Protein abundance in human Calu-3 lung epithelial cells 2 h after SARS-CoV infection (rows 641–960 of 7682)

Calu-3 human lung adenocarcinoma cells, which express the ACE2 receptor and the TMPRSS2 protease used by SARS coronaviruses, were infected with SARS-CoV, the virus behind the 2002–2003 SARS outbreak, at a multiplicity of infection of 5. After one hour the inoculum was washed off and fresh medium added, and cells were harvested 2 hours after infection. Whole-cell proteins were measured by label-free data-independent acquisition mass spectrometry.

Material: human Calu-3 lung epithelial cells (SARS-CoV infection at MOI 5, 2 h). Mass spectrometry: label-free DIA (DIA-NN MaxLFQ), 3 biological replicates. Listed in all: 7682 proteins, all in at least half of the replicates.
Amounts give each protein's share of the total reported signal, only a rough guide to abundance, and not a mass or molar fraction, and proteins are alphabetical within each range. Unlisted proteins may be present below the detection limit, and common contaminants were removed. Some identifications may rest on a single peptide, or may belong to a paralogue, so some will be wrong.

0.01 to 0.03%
gene_name	protein
ACAA2	3-ketoacyl-CoA thiolase, mitochondrial
ACOT7	Cytosolic acyl coenzyme A thioester hydrolase
ACP1	Low molecular weight phosphotyrosine protein phosphatase
ACSL3	Fatty acid CoA ligase Acsl3
ACTA1	Actin, alpha skeletal muscle
ADAM10	Disintegrin and metalloproteinase domain-containing protein 10
ADAR	Double-stranded RNA-specific adenosine deaminase
ADAT1	tRNA-specific adenosine deaminase 1
ADH5	Alcohol dehydrogenase class-3
ADK	Adenosine kinase
ADSS2	Adenylosuccinate synthetase isozyme 2
AHNAK2	Protein AHNAK2
AIFM1	Apoptosis-inducing factor 1, mitochondrial
AIMP1	Aminoacyl tRNA synthase complex-interacting multifunctional protein 1
AIMP2	Aminoacyl tRNA synthase complex-interacting multifunctional protein 2
AIP	AH receptor-interacting protein
ALDH18A1	Delta-1-pyrroline-5-carboxylate synthase
ALDH1A2	Retinal dehydrogenase 2
ALDH9A1	4-trimethylaminobutyraldehyde dehydrogenase
ALYREF	THO complex subunit 4
ANXA10	Annexin A10
AP1G1	AP-1 complex subunit gamma-1
AP2B1	AP-2 complex subunit beta
AP2M1	AP-2 complex subunit mu
APEH	Acylamino-acid-releasing enzyme
API5	Apoptosis inhibitor 5
ARCN1	Coatomer subunit delta
ARF5	ADP-ribosylation factor 5
ARHGAP1	Rho GTPase-activating protein 1
ARL6IP5	PRA1 family protein 3
ARMC8	Armadillo repeat-containing protein 8
ARPC1B	Actin-related protein 2/3 complex subunit 1B
ARPC2	Actin-related protein 2/3 complex subunit 2
ASL	Argininosuccinate lyase
ASPH	Aspartyl/asparaginyl beta-hydroxylase
ATP5F1C	ATP synthase F(1) complex subunit gamma, mitochondrial
ATP5PB	ATP synthase peripheral stalk subunit b, mitochondrial
ATXN10	Ataxin-10
ATXN2L	Ataxin-2-like protein
BAG6	Large proline-rich protein BAG6
BCLAF1	Bcl-2-associated transcription factor 1
BRI3BP	BRI3-binding protein
BSG	Basigin
BTF3	Transcription factor BTF3
BUB3	Mitotic checkpoint protein BUB3
BZW1	eIF5-mimic protein 2
C3	Complement C3
CAMTA1	Calmodulin-binding transcription activator 1
CAPRIN1	Caprin-1
CCAR2	Cell cycle and apoptosis regulator protein 2
CCDC6	Coiled-coil domain-containing protein 6
CD151	CD151 antigen
CD2AP	CD2-associated protein
CD47	Leukocyte surface antigen CD47
CD55	Complement decay-accelerating factor
CD74	HLA class II histocompatibility antigen gamma chain
CEP290	Centrosomal protein of 290 kDa
CHMP1A	Charged multivesicular body protein 1a
CHMP1B	Charged multivesicular body protein 1b
CLINT1	Clathrin interactor 1
CLTA	Clathrin light chain A
CLTB	Clathrin light chain B
CMAS	N-acylneuraminate cytidylyltransferase
CNPY2	Protein canopy homolog 2
COPB1	Coatomer subunit beta
COPE	Coatomer subunit epsilon
COPG1	Coatomer subunit gamma-1
CORO1B	Coronin-1B
CORO1C	Coronin-1C
CPSF6	Cleavage and polyadenylation specificity factor subunit 6
CRKL	Crk-like protein
CTSE	Cathepsin E
CTSH	Pro-cathepsin H
CUTA	Protein CutA
CXCL5	C-X-C motif chemokine 5
CYB5R3	NADH-cytochrome b5 reductase 3
CYRIB	CYFIP-related Rac1 interactor B
DARS2	Aspartate--tRNA ligase, mitochondrial
DAZAP1	DAZ-associated protein 1
DBNL	Drebrin-like protein
DCTPP1	dCTP pyrophosphatase 1
DDB1	DNA damage-binding protein 1
DDX5	Probable ATP-dependent RNA helicase DDX5
DDX6	Probable ATP-dependent RNA helicase DDX6
DEK	Protein DEK
DERA	Deoxyribose-phosphate aldolase
DERL1	Derlin-1
DIAPH1	Protein diaphanous homolog 1
DLD	Dihydrolipoyl dehydrogenase, mitochondrial
DNAJA2	DnaJ homolog subfamily A member 2
DNAJA3	DnaJ homolog subfamily A member 3, mitochondrial
DNAJB1	DnaJ homolog subfamily B member 1
DNAJB11	DnaJ homolog subfamily B member 11
DNAJC10	DnaJ homolog subfamily C member 10
DSG2	Desmoglein-2
EBP	3-beta-hydroxysteroid-Delta(8),Delta(7)-isomerase
ECHS1	Enoyl-CoA hydratase, mitochondrial
EFTUD2	116 kDa U5 small nuclear ribonucleoprotein component
EIF2A	Eukaryotic translation initiation factor 2A
EIF2S3	Eukaryotic translation initiation factor 2 subunit 3
EIF3D	Eukaryotic translation initiation factor 3 subunit D
EIF3E	Eukaryotic translation initiation factor 3 subunit E
EIF3F	Eukaryotic translation initiation factor 3 subunit F
EIF3G	Eukaryotic translation initiation factor 3 subunit G
EIF4E	Eukaryotic translation initiation factor 4E
ELOB	Elongin-B
EMD	Emerin
EML4	Echinoderm microtubule-associated protein-like 4
EPB41L2	Band 4.1-like protein 2
EPPK1	Epiplakin
EPS8L2	Epidermal growth factor receptor kinase substrate 8-like protein 2
ERGIC1	Endoplasmic reticulum-Golgi intermediate compartment protein 1
ERLIN2	Erlin-2
ERP44	Endoplasmic reticulum resident protein 44
ESD	S-formylglutathione hydrolase
ESYT1	Extended synaptotagmin-1
ETHE1	Persulfide dioxygenase ETHE1, mitochondrial
F11R	Junctional adhesion molecule A
FARSB	Phenylalanine--tRNA ligase beta subunit
FCRLA	Fc receptor-like A
FDFT1	Squalene synthase
FEN1	Flap endonuclease 1
FKBP3	Peptidyl-prolyl cis-trans isomerase FKBP3
FUBP3	Far upstream element-binding protein 3
GALNT2	Polypeptide N-acetylgalactosaminyltransferase 2
GALNT3	Polypeptide N-acetylgalactosaminyltransferase 3
GDI1	Rab GDP dissociation inhibitor alpha
GFM1	Elongation factor G, mitochondrial
GLRX3	Glutaredoxin-3
GLS	Glutaminase kidney isoform, mitochondrial
GLUD1	Glutamate dehydrogenase 1, mitochondrial
GNAS	Guanine nucleotide-binding protein G(s) subunit alpha isoforms short
GOLM1	Golgi membrane protein 1
GPD2	Glycerol-3-phosphate dehydrogenase, mitochondrial
GRPEL1	GrpE protein homolog 1, mitochondrial
GSDMB	Gasdermin-B
GSS	Glutathione synthetase
GSTK1	Glutathione S-transferase kappa 1
H1-0	Histone H1.0
HDLBP	High density lipoprotein binding protein (Vigilin), isoform CRA_a
HMGB2	High mobility group protein B2
HMGB3	High mobility group protein B3
HMGXB3	HMG domain-containing protein 3
HNRNPH2	Heterogeneous nuclear ribonucleoprotein H2
HNRNPH3	Heterogeneous nuclear ribonucleoprotein H3
HNRNPUL1	Heterogeneous nuclear ribonucleoprotein U-like protein 1
HP1BP3	Heterochromatin protein 1-binding protein 3
IARS1	Isoleucine--tRNA ligase, cytoplasmic
IARS2	Isoleucine--tRNA ligase, mitochondrial
IDH3A	Isocitrate dehydrogenase [NAD] subunit alpha, mitochondrial
IDI1	Isopentenyl-diphosphate Delta-isomerase 1
IER3IP1	Immediate early response 3-interacting protein 1
IPO7	Importin-7
ISG15	Ubiquitin-like protein ISG15
ISOC1	Isochorismatase domain-containing protein 1
ITGA3	Integrin alpha-3
KHSRP	Far upstream element-binding protein 2
KIF16B	Kinesin-like protein KIF16B
KPNA2	Importin subunit alpha-1
KYNU	Kynureninase
LAP3	Cytosol aminopeptidase
LARS1	Leucine--tRNA ligase, cytoplasmic
LBR	Delta(14)-sterol reductase LBR
LIN7C	Protein lin-7 homolog C
LSM2	U6 snRNA-associated Sm-like protein LSm2
LSM8	U6 snRNA-associated Sm-like protein LSm8
LSR	Lipolysis-stimulated lipoprotein receptor
MANF	Mesencephalic astrocyte-derived neurotrophic factor
MAP2K1	Dual specificity mitogen-activated protein kinase kinase 1
MARS1	Methionine--tRNA ligase, cytoplasmic
MAT2B	Methionine adenosyltransferase 2 subunit beta
MBOAT7	Membrane-bound acylglycerophosphatidylinositol O-acyltransferase MBOAT7
MCM5	DNA replication licensing factor MCM5
MESD	LRP chaperone MESD
MLEC	Malectin
MRTO4	mRNA turnover protein 4 homolog
MTHFD2	Bifunctional methylenetetrahydrofolate dehydrogenase/cyclohydrolase, mitochondrial
MTPN	Myotrophin
MVD	Diphosphomevalonate decarboxylase
MYO6	Unconventional myosin-VI
NAP1L4	Nucleosome assembly protein 1-like 4
NAPRT	Nicotinate phosphoribosyltransferase
NASP	Nuclear autoantigenic sperm protein
NDUFAF2	NADH dehydrogenase [ubiquinone] 1 alpha subcomplex assembly factor 2
NMT1	Glycylpeptide N-tetradecanoyltransferase 1
NOP56	Nucleolar protein 56
NPC2	NPC intracellular cholesterol transporter 2
NSDHL	Sterol-4-alpha-carboxylate 3-dehydrogenase, decarboxylating
NSF	Vesicle-fusing ATPase
NUDT21	Cleavage and polyadenylation specificity factor subunit 5
NUDT5	ADP-sugar pyrophosphatase
OTUB1	Ubiquitin thioesterase OTUB1
PACSIN2	Protein kinase C and casein kinase substrate in neurons protein 2
PAFAH1B3	Platelet-activating factor acetylhydrolase IB subunit alpha1
PARP1	Poly [ADP-ribose] polymerase 1
PDCD6	Programmed cell death protein 6
PDCD6IP	Programmed cell death 6-interacting protein
PDHA1	Pyruvate dehydrogenase E1 component subunit alpha, somatic form, mitochondrial
PDHB	Pyruvate dehydrogenase E1 component subunit beta, mitochondrial
PDLIM7	PDZ and LIM domain protein 7
PEPD	Xaa-Pro dipeptidase
PFDN6	Prefoldin subunit 6
PGM1	Phosphoglucomutase-1
PGP	Glycerol-3-phosphate phosphatase
PGRMC2	Membrane-associated progesterone receptor component 2
PKLR	Pyruvate kinase PKLR
PLP2	Proteolipid protein 2
PLPBP	Pyridoxal phosphate homeostasis protein
PNP	Purine nucleoside phosphorylase
PPIF	Peptidyl-prolyl cis-trans isomerase F, mitochondrial
PPL	Periplakin
PPM1G	Protein phosphatase 1G
PPP1CB	Serine/threonine-protein phosphatase PP1-beta catalytic subunit
PRKDC	DNA-dependent protein kinase catalytic subunit
PRMT5	Protein arginine N-methyltransferase 5
PSMC4	26S proteasome regulatory subunit 6B
PSMC5	26S proteasome regulatory subunit 8
PSMD1	26S proteasome non-ATPase regulatory subunit 1
PSMD12	26S proteasome non-ATPase regulatory subunit 12
PSMD13	26S proteasome non-ATPase regulatory subunit 13
PSMD14	26S proteasome non-ATPase regulatory subunit 14
PSMD3	26S proteasome non-ATPase regulatory subunit 3
PSMD4	26S proteasome non-ATPase regulatory subunit 4
PSMD7	26S proteasome non-ATPase regulatory subunit 7
PSMD8	26S proteasome non-ATPase regulatory subunit 8
QARS1	Glutamine--tRNA ligase
RAB15	Ras-related protein Rab-15
RAD23B	UV excision repair protein RAD23 homolog B
RAP2B	Ras-related protein Rap-2b
RASA1	Ras GTPase-activating protein 1
RBM14	RNA-binding protein 14
RBM3	RNA-binding protein 3
RBM8A	RNA-binding protein 8A
RCC2	Protein RCC2
RDX	Radixin
RHOA	Transforming protein RhoA
RPL13A	Large ribosomal subunit protein uL13
RPL37A	Large ribosomal subunit protein eL43
RPL38	Large ribosomal subunit protein eL38
RTCB	RNA-splicing ligase RtcB homolog
RTN3	Reticulon-3
S100A13	Protein S100-A13
SAE1	SUMO-activating enzyme subunit 1
SARG	Specifically androgen-regulated gene protein
SARNP	SAP domain-containing ribonucleoprotein
SCARB2	Lysosome membrane protein 2
SCP2	Sterol carrier protein 2
SCRN1	Secernin-1
SEC11A	Signal peptidase complex catalytic subunit SEC11A
SEC24C	Protein transport protein Sec24C
SEC61A1	Protein transport protein Sec61 subunit alpha isoform 1
SEPTIN7	Septin-7
SERPINB2	Plasminogen activator inhibitor 2
SERPINB5	Serpin B5
SERPINB9	Serpin B9
SERPINH1	Serpin H1
SF3A1	Splicing factor 3A subunit 1
SF3B1	Splicing factor 3B subunit 1
SH3BGRL	Adapter SH3BGRL
SLC12A2	Solute carrier family 12 member 2
SLC1A5	Neutral amino acid transporter B(0)
SLC25A11	Mitochondrial 2-oxoglutarate/malate carrier protein
SLC25A24	Mitochondrial adenyl nucleotide antiporter SLC25A24
SLC25A6	ADP/ATP translocase 3
SLC7A5	Large neutral amino acids transporter small subunit 1
SLIRP	SRA stem-loop-interacting RNA-binding protein, mitochondrial
SNRPA	U1 small nuclear ribonucleoprotein A
SNRPA1	U2 small nuclear ribonucleoprotein A'
SNRPF	Small nuclear ribonucleoprotein F
SNX3	Sorting nexin-3
SORD	Sorbitol dehydrogenase
SPCS2	Signal peptidase complex subunit 2
SPCS3	Signal peptidase complex subunit 3
SRI	Sorcin
SRP9	Signal recognition particle 9 kDa protein
STAU1	Double-stranded RNA-binding protein Staufen homolog 1
STOML2	Stomatin-like protein 2, mitochondrial
STT3B	Dolichyl-diphosphooligosaccharide--protein glycosyltransferase subunit STT3B
STX7	Syntaxin-7
SUCLG1	Succinate--CoA ligase [ADP/GDP-forming] subunit alpha, mitochondrial
SUMO1	Small ubiquitin-related modifier 1
SYNGR2	Synaptogyrin-2
TACSTD2	Tumor-associated calcium signal transducer 2
TAPBP	Tapasin
TARDBP	TAR DNA-binding protein 43
TBCB	Tubulin-folding cofactor B
TES	Testin
TFAM	Transcription factor A, mitochondrial
THEM6	Protein THEM6
THRAP3	Thyroid hormone receptor-associated protein 3
TM9SF3	Transmembrane 9 superfamily member 3
TM9SF4	Transmembrane 9 superfamily member 4
TMED2	Transmembrane emp24 domain-containing protein 2
TMED5	Transmembrane emp24 domain-containing protein 5
TMEM109	Voltage-gated monoatomic cation channel TMEM109
TMEM33	Transmembrane protein 33
TMEM97	Sigma intracellular receptor 2
TMX1	Thioredoxin-related transmembrane protein 1
TNPO1	Transportin-1
TOMM20	Mitochondrial import receptor subunit TOM20 homolog
TOR1AIP1	Torsin-1A-interacting protein 1
TPM4	Tropomyosin alpha-4 chain
TPT1	Translationally-controlled tumor protein
TRA2B	Transformer-2 protein homolog beta
TRIM25	E3 ubiquitin/ISG15 ligase TRIM25
TSFM	Elongation factor Ts, mitochondrial
TSN	Translin
TST	Thiosulfate sulfurtransferase
UBA2	SUMO-activating enzyme subunit 2
UBE2M	NEDD8-conjugating enzyme Ubc12
UBE2V2	Ubiquitin-conjugating enzyme E2 variant 2
UGGT1	UDP-glucose:glycoprotein glucosyltransferase 1
UGP2	UTP--glucose-1-phosphate uridylyltransferase
UGT1A6	UDP-glucuronosyltransferase 1A6
UQCR10	Cytochrome b-c1 complex subunit 9
VAPB	Vesicle-associated membrane protein-associated protein B/C
VASP	Vasodilator-stimulated phosphoprotein
VPS29	Vacuolar protein sorting-associated protein 29
ZNF207	BUB3-interacting and GLEBS motif-containing protein ZNF207
ZYX	Zyxin